Title: Proteins co-purifying with HA-tagged NDUFAF8 from human cultured cells, compared with mock cells

NDUFAF8 is a small mitochondrial assembly factor for respiratory complex I, the NADH:ubiquinone oxidoreductase of the inner membrane. Human cultured cells overexpressing NDUFAF8 with an HA tag were subjected to anti-HA affinity purification, and the recovered proteins were compared with the same purification from mock cells lacking the tagged protein.

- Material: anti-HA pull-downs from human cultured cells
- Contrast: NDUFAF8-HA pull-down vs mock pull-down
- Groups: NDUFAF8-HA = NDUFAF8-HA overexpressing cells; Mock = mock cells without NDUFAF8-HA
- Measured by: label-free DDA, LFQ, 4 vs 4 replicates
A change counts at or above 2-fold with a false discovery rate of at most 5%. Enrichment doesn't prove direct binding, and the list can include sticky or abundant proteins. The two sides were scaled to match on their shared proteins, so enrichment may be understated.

Of 725 proteins tested, 10 were enriched.

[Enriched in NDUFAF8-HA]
gene,protein name,fold change,same direction in
YME1L1,ATP-dependent zinc metalloprotease YME1L1,2x,4/4

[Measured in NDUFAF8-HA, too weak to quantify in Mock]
gene,protein,replicates detected
NDUFAF8,NADH dehydrogenase [ubiquinone] 1 alpha subcomplex assembly factor 8,4/4
ACAD11,Acyl-CoA dehydrogenase family member 11,4/4
RPL7L1,Ribosomal protein uL30-like,4/4
CALM3/CALM2/CALM1,Calmodulin-3,4/4
RER1,Protein RER1,4/4
SH3GLB2,Endophilin-B2,4/4
NDUFAF5,"Arginine-hydroxylase NDUFAF5, mitochondrial",4/4
SRP14,Signal recognition particle 14 kDa protein,4/4
DNAJA2,DnaJ homolog subfamily A member 2,4/4

Besides the bait itself, NDUFAF5 was recovered only with tagged NDUFAF8. NDUFAF5 is a mitochondrial arginine hydroxylase that acts early in complex I assembly and is a known partner of NDUFAF8. The inner-membrane protease YME1L1 was also enriched, while several cytosolic or secretory-pathway hits such as calmodulin, SRP14 and RER1 may reflect nonspecific binding to the overexpressed bait rather than genuine mitochondrial partners.